== PDSS2 All trans-polyprenyl-diphosphate synthase PDSS2, Homo sapiens [Q86YH6] ==

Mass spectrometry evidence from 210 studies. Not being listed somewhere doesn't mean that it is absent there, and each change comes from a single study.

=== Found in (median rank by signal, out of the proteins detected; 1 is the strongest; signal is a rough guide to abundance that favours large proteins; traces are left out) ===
- NCI-H660 cells; #2000 of 9500 (1 study)
- BT-20 cells; #1800 of 8100 (1 study)
- cultured adipocytes; #2100 of 6000 (1 study)
- induced hepatocytes; #2200 of 5900 (1 study)
- KM12SM cells; #2400 of 6700 (1 study)
- VL-17A cells; #2400 of 6100 (1 study)
- NCI-H929 cells; #2900 of 8500 (1 study)
- Huh7 cells (Homo sapiens with MERS coronavirus); #2700 of 6900 (1 study)
- LS180 cells; #3500 of 11000 (1 study)
- intestinal organoid monolayers (Homo sapiens with microbial community); #2700 of 6300 (1 study)
- hepatocytes; #2500 of 5100 (3 studies, 2200 to 2500)
- renal proximal tubular epithelial cells; #2800 of 6400 (1 study)
- HFFF2 cells (Homo sapiens with Human betaherpesvirus 5); #2900 of 6800 (1 study)
- HPAC cells; #2800 of 6100 (1 study)
- renal proximal tubular epithelial cells (Homo sapiens with BK polyomavirus); #2900 of 6400 (1 study)
- 1321N1 cells; #3800 of 11000 (1 study)
- KM12C cells; #3000 of 6800 (1 study)
- THP-1 macrophages; #2900 of 6300 (2 studies, 1500 to 4400)
- patient-derived tumoroids; #3000 of 6600 (1 study)
- pelvis bone marrow; #2800 of 5500 (1 study)
- AML cells; #3100 of 6600 (1 study)
- colorectal cancer organoids; #3000 of 6300 (2 studies, 2400 to 3700)
- Ramos cells; #3100 of 6700 (2 studies, 2800 to 3400)
- proximal tubular epithelial cells; #3200 of 6400 (1 study)
- kidney cortex; #3200 of 6200 (1 study)
- GP2d cells; #3300 of 6700 (1 study)
- colon goblet cells; #3300 of 6800 (1 study)
- kidney tubulointerstitium; #3400 of 6800 (1 study)
- HepG2 cells; #3700 of 7800 (12 studies, middle half 3300 to 4100)
- KM12L4a cells; #3200 of 5600 (1 study)
- GSC456 glioblastoma stem cells; #3500 of 7000 (1 study)
- Huh7 cells (Homo sapiens with SARS coronavirus); #3400 of 6500 (1 study)
- OV231 cells; #3600 of 7200 (1 study)
- colon cancer cells; #3300 of 6100 (1 study)
- MDA-MB-468 cells; #4000 of 8800 (2 studies, 3800 to 4100)
- BE(2)-C cells; #3100 of 5400 (2 studies, 1400 to 4900)
- kidney tubules; #3000 of 5000 (1 study)
- valve interstitial cells; #3700 of 7600 (1 study)
- kidney; #2900 of 4500 (3 studies, 2200 to 4100)
- induced pluripotent stem cells; #3900 of 7900 (9 studies, middle half 3100 to 4800)
- bone marrow mesenchymal stem cells; #3700 of 7100 (1 study)
- skin organoid epidermis; #3700 of 7100 (1 study)
- Hep3B2.1-7 cells; #3600 of 6600 (1 study)
- OCI-Ly1 cells; #4000 of 7900 (1 study)
- SK-MEL-28 cells; #4600 of 11000 (1 study)
- foreskin fibroblasts; #3500 of 6000 (2 studies, 2000 to 4900)
- prostate cancer cells; #4400 of 9600 (1 study)
- osteoblasts; #3900 of 7100 (1 study)
- PC-3 cells; #4000 of 7600 (3 studies, 3800 to 5200)
- vertebra bone marrow; #3400 of 5400 (1 study)
- HFFF2 cells; #3800 of 6700 (1 study)
- MIA PaCa-2 cells; #3800 of 6500 (4 studies, 3500 to 4500)
- MCF-7 cells; #4100 of 7800 (9 studies, middle half 3700 to 4700)
- MV4-11 cells; #4100 of 7400 (3 studies, 4000 to 5600)
- SK-N-BE(2) cells; #4100 of 7600 (1 study)
- liver; #3700 of 6200 (4 studies, 2100 to 5500)
- Huh7 cells; #4100 of 7500 (8 studies, middle half 2600 to 4900)
- THP-1 cells; #3800 of 6400 (3 studies, 2400 to 4200)
- A549 cells; #4300 of 8000 (7 studies, 620 to 6600)
- fibroblasts (Homo sapiens with Human betaherpesvirus 5); #4000 of 6900 (1 study)
- SU.86.86 cells; #4300 of 7900 (1 study)
- colon organoids; #4200 of 7500 (1 study)
- embryonic stem cells; #4300 of 8000 (2 studies, 4100 to 4500)
- cultured cancer cells; #4400 of 8300 (1 study)
- LS174T cells; #3800 of 6000 (1 study)
- PEO1 cells; #3900 of 6300 (1 study)
- adrenal gland; #3900 of 6300 (1 study)
- A549 cells (Homo sapiens with Influenza A virus); #4600 of 8600 (1 study)
- VCaP cells; #4200 of 7100 (1 study)
- SW620 cells; #4300 of 7300 (2 studies, 4100 to 4400)
- HFFF-TERT fibroblasts (Homo sapiens with Human betaherpesvirus 5); #4400 of 7800 (1 study)
- SW480 cells; #4300 of 7400 (2 studies, 4100 to 4600)
- HCT116 cells; #4700 of 8700 (4 studies, 3700 to 5500)
- iPSC-derived retinal pigment epithelium; #4400 of 7600 (1 study)
- osteosarcoma cells; #4200 of 7100 (1 study)
- lymphoma cell lines; #4800 of 9100 (1 study)
- giant cell tumor of bone cells; #4200 of 7000 (1 study)
- RC-K8 cells; #4500 of 7800 (1 study)
- cultured breast cell line; #4300 of 6900 (1 study)
- KCNR cells; #4800 of 8700 (1 study)
- TT cells; #4600 of 8100 (1 study)
- HEK293 cells; #4500 of 7700 (11 studies, middle half 4400 to 5000)
- embryoid bodies; #5100 of 9500 (1 study)
- OPM-2 cells; #4700 of 8100 (1 study)
- THP-1 macrophages (Homo sapiens with Vaccinia virus); #4400 of 7200 (1 study)
- transplanted colon organoids; #4300 of 6700 (1 study)
- prostate cancer organoids; #4400 of 7100 (1 study)
- iPSC-derived cardiomyocytes; #4300 of 6500 (3 studies, 3400 to 4500)
- colorectal tumor; #4800 of 8000 (2 studies, 3300 to 6300)
- Flp-In T-REx 293 cells; #4900 of 8300 (1 study)
- A673 cells; #4300 of 6300 (1 study)
- TEX cells; #4400 of 6800 (1 study)
- JJN-3 cells; #4900 of 8400 (1 study)
- iPSC-derived macrophages; #5100 of 9100 (1 study)
- HEK293T cells; #4800 of 7800 (9 studies, middle half 3900 to 5400)
- KYSE-270 cells; #4900 of 8300 (1 study)
- pancreatic islets; #4500 of 6900 (1 study)
- U2OS cells; #5000 of 8300 (2 studies, 4700 to 5200)
- hepatic stellate cells; #4400 of 6400 (1 study)
- MEG-01 cells; #4700 of 7400 (1 study)
- PANC-1 cells; #4800 of 7800 (3 studies, 3400 to 6000)
- SH-SY5Y cells; #5200 of 9000 (2 studies, 4100 to 6300)
- MDA-MB-231 cells; #5100 of 8500 (2 studies, 5000 to 5100)
- SUM159PT cells; #4700 of 7200 (1 study)
- U937 cells; #4600 of 6800 (2 studies, 4100 to 5100)
- MCF10A cells; #4700 of 7200 (3 studies, 3200 to 5300)
- Mast97 cells; #5200 of 8700 (1 study)
- MAST109 cells; #5200 of 8700 (1 study)
- SW1463 cells; #5100 of 8600 (1 study)
- fibroblasts (Homo sapiens with human cytomegalovirus); #4500 of 6600 (1 study)
- U1 cells (Homo sapiens with Human immunodeficiency virus 1); #4500 of 6400 (1 study)
- Calu-3 cells; #4800 of 7400 (2 studies, 4800 to 4900)
- fibroblasts; #4800 of 7200 (2 studies, 4700 to 4900)
- HAP1 cells; #4900 of 7600 (5 studies, 810 to 5900)
- MM.1S cells; #5000 of 7600 (2 studies, 4800 to 5100)
- kidney tubular epithelial cells; #5500 of 9200 (1 study)
- gastric cancer cell lines; #5000 of 7500 (1 study)
- mesangial cells; #4700 of 6800 (1 study)
- MCF7 and T47D cells; #5000 of 7400 (1 study)
- glioblastoma; #5300 of 8300 (2 studies, 3900 to 6700)
- OVCAR-3 cells; #5000 of 7300 (1 study)
- WM239A cells; #4900 of 7100 (1 study)
- Huh7 cells (Homo sapiens with Severe acute respiratory syndrome coronavirus 2); #5100 of 7600 (1 study)
- Calu-3 cells (Homo sapiens with Severe acute respiratory syndrome coronavirus 2); #5100 of 7500 (2 studies, 5000 to 5200)
- Caco-2 cells; #5100 of 7400 (1 study)
- lung; #5600 of 8800 (1 study)
- Flp-In 293 cells; #5300 of 7700 (1 study)
- DLD-1 cells; #5900 of 9300 (2 studies)
- PSN1 cells; #5900 of 8900 (1 study)
- D283 Med cells; #6100 of 9600 (1 study)
- ARPE-19 cells; #5700 of 8300 (1 study)
- A375 cells; #6100 of 9000 (1 study)
- Merkel cell carcinoma xenograft tumor (Homo sapiens with Mus musculus); #7300 of 11000 (1 study)

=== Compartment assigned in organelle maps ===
- mitochondrion; NCI-H1975 cells, NCI-H2009 cells, NCI-H727 cells, Flp-In 293 cells, MRC-5 cells, fibroblasts, U2OS cells, liver, HEK293 cells, SGBS adipocytes, THP-1 cells
- mitochondrial matrix; HCC827 cells, NCI-H322 cells, U251 cells

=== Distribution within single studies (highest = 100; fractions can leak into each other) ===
- MCF7 cells 100, LCC2 cells 84, HCC1937 cells 78, SK-BR-3 cells 74, down to HCC1187 cells 53
- HCC1419 cells 100, MCF7 cells 86, BT-20 cells 82, CAL-51 cells 59, down to MDA-MB-157 cells 39
- hepatocytes 100, hepatic stellate cells 20, Kupffer cells 7
- LC4-1 cells 100, KOPN-8 cells 38, COG-LL-356h cells 38, P30-OHKUBO cells 36, down to Kasumi-2 cells 17
- SU.86.86 cells 100, TT cells 86, KYSE-270 cells 66, COR-L24 cells 6
- PLC/PRF/5 cells 100, Hep3B cells 93, Huh7 cells 88, HepG2 cells 82, down to SNU-182 cells 9
- HPAC cells 100, PANC-1 cells 58, MIA PaCa-2 cells 37, SW1990 cells 18, down to AsPC-1 cells 4
- PLC/PRF/5 cells 100, Hep3B cells 93, Huh7 cells 88, HepG2 cells 82, down to PH5CM-LTb1 cells 6
- fractions of HEK293T cells: whole 100, microsomes 44, SEC61b-positive ER membrane vesicles 34

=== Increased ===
- 6 Gy irradiation (48 h) vs untreated, in PBRM1 knockout cells, in human 1BR3-hTERT immortalized fibroblasts: 1.5-fold (n=2)
- EBV infection (2 days) vs uninfected, in primary B cells isolated from human peripheral blood and cultured: 1.4-fold (n=3)
- EBV infection (4 days) vs uninfected, in primary B cells isolated from human peripheral blood and cultured: 2.1-fold (n=3)
- EBV infection (7 days) vs uninfected, in primary B cells isolated from human peripheral blood and cultured: 2.3-fold (n=3)
- EBV infection (14 days) vs uninfected, in primary B cells isolated from human peripheral blood and cultured: 2.4-fold (n=3)
- EBV infection (28 days) vs uninfected, in primary B cells isolated from human peripheral blood and cultured: 2.7-fold (n=3)
- conversion into adipocyte-like cells vs non-converted fibroblasts, in normal human dermal fibroblasts cultured in vitro: quantified only in Adipocyte-like (n=6)
- YME1L siRNA vs control siRNA, in wild type, in mitochondria isolated from human HEK293 cells: 1.7-fold (n=3)
- induced hepatocytes vs iPSCs, both control, in induced hepatocytes differentiated from human iPSCs in culture vs human induced pluripotent stem cells: 1.6-fold (n=5)
- day 60 vs day 5 of maturation, wild type, in human iPSC-derived cardiomyocytes: 3.2-fold (n=3)
- day 60 vs day 5 of maturation, cTnC D65A mutant, in human iPSC-derived cardiomyocytes: 8.8-fold (n=3)
- day 17 of differentiation vs day 0 iPSCs, in human Ff-I01 iPSCs differentiated into hepatocyte-like cells in 2D culture: 2.2-fold (n=2)
- day 21 of differentiation vs day 0 iPSCs, in human Ff-I01 iPSCs differentiated into hepatocyte-like cells in 2D culture: 1.8-fold (n=3)
- retinoic acid in 10% FBS for 6 days vs undifferentiated, in human SH-SY5Y neuroblastoma cells: 2.4-fold (n=3)
- retinoic acid then retinoic acid plus TPA in 10% FBS for 6 days vs undifferentiated, in human SH-SY5Y neuroblastoma cells: 1.7-fold (n=3)
- differentiation for 10 days vs undifferentiated, wild type, in human SH-SY5Y neuroblastoma cells: 2.3-fold (n=3)
- temozolomide for 6 days vs untreated, in human U251 glioblastoma cells under continuous temozolomide treatment: 1.6-fold (n=5)

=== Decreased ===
- FBL knockdown vs scrambled control, 96 h, in cultured human cells: 1.5-fold (n=3)
- 14 days of differentiation (PBS) vs undifferentiated, in human neural stem cells differentiated in culture for 14 days vs human neural stem cells in culture: 2.8-fold (n=3)
- chronic heat stress 39 °C for 4 days vs 37 °C, Hsp90α knockout, in human HEK293T cells: 1.5-fold (n=3)
- Ngn2-induced neurons (18 days) vs hiPSCs, in human hiPSC-derived Ngn2-induced neurons vs human hiPSCs: 3.6-fold (n=2)
- day 1 vs day 0 of neuronal differentiation, in H9 human embryonic stem cells differentiating into induced neurons by NGN2 induction: 1.3-fold (n=2)
- day 6 vs day 0 of neuronal differentiation, in H9 human embryonic stem cells differentiating into induced neurons by NGN2 induction: 1.5-fold (n=2)
- day 8 vs day 0 of neuronal differentiation, in H9 human embryonic stem cells differentiating into induced neurons by NGN2 induction: 2.1-fold (n=2)
- day 10 vs day 0 of neuronal differentiation, in H9 human embryonic stem cells differentiating into induced neurons by NGN2 induction: 2.2-fold (n=2)
- day 12 vs day 0 of neuronal differentiation, in H9 human embryonic stem cells differentiating into induced neurons by NGN2 induction: 2.8-fold (n=2)
- day 7 of neuronal induction vs undifferentiated iPSCs, in human iPSC-derived cells carrying doxycycline-inducible NGN2, cultured feeder-free: 1.9-fold (n=3)
- day 14 of neuronal induction vs undifferentiated iPSCs, in human iPSC-derived cells carrying doxycycline-inducible NGN2, cultured feeder-free: 1.6-fold (n=3)
- iPSC-derived endothelial cells (day 21) vs undifferentiated iPSCs, in human iPSC-derived endothelial cells vs human induced pluripotent stem cells: 2.7-fold (n=3)
- day 3 of neuronal differentiation vs undifferentiated iPSCs, in human KOLF2.1J iPSCs differentiated into neurons in culture: 1.6-fold (n=5)
- day 7 of neuronal differentiation vs undifferentiated iPSCs, in human KOLF2.1J iPSCs differentiated into neurons in culture: 3.7-fold (n=5)
- day 14 of neuronal differentiation vs undifferentiated iPSCs, in human KOLF2.1J iPSCs differentiated into neurons in culture: 4.1-fold (n=5)
- day 21 of neuronal differentiation vs undifferentiated iPSCs, in human KOLF2.1J iPSCs differentiated into neurons in culture: 6.1-fold (n=5)
- day 4 of differentiation vs day 0 iPSCs, in human Ff-I01 iPSCs differentiated into hepatocyte-like cells in 2D culture: 1.8-fold (n=2)
- day 7 of differentiation vs day 0 iPSCs, in human Ff-I01 iPSCs differentiated into hepatocyte-like cells in 2D culture: 2-fold (n=3)
- day 9 of differentiation vs day 0 iPSCs, in human Ff-I01 iPSCs differentiated into hepatocyte-like cells in 2D culture: 1.8-fold (n=3)
- day 11 of differentiation vs day 0 iPSCs, in human Ff-I01 iPSCs differentiated into hepatocyte-like cells in 2D culture: 1.7-fold (n=3)
- lymphocyte-rich hepatocellular carcinoma vs adjacent normal tissue, in formalin-fixed paraffin-embedded liver tissue from patients with hepatocellular carcinoma: 2-fold (n=13)
- 10 nM R1881 vs ethanol vehicle, in human LNCaP cells grown in charcoal-stripped serum medium: 1.5-fold (n=3)
- 100 nM crenolanib vs DMSO control, in human MOLM-14 acute myeloid leukemia cells: 1.3-fold (n=3)
- 5 uM brequinar (7 days) vs DMSO, in human PaTu-8902 pancreatic cancer cells: 2-fold (n=3)
- CTCF degradation by IAA (24 h) vs untreated, in human SEM B-cell acute lymphoblastic leukemia cells carrying an auxin-inducible degron on CTCF: 1.5-fold (n=3)
- CTCF degradation by IAA (48 h) vs untreated, in human SEM B-cell acute lymphoblastic leukemia cells carrying an auxin-inducible degron on CTCF: 1.8-fold (n=3)
- 10 µM TBBPA vs DMSO (4 days), in in vitro differentiated human SGBS adipocytes: 2-fold (n=4)
- 10 µM TBBPA vs DMSO (8 days), in in vitro differentiated human SGBS adipocytes: 5.8-fold (n=4)
- 10 µM TCBPA vs DMSO (8 days), in in vitro differentiated human SGBS adipocytes: 2.6-fold (n=4)

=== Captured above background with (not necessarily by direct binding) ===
- MTS-APEX2 labelling pull-down vs negative control, in streptavidin pull-downs of biotin-labelled proteins from human HEK293 cells expressing mitochondrial matrix-targeted APEX2: quantified only in MTS-APEX2 (n=3)

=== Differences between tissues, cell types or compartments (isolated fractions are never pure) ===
- membrane/organelle fraction vs cytosol, resting cells, in Homo sapiens CD4+ T cells: 2.8-fold higher (n=3)
- microsomes vs cell lysate, in human HEK293T cells expressing cleavable epitope-tagged SEC61b: 2-fold lower (n=3)
- hepatic stellate cells vs hepatocytes, in Homo sapiens: 4.5-fold lower (n=3)
- HepG2 cells vs PH5CH hepatocytes, in Homo sapiens: 2.8-fold higher (n=3)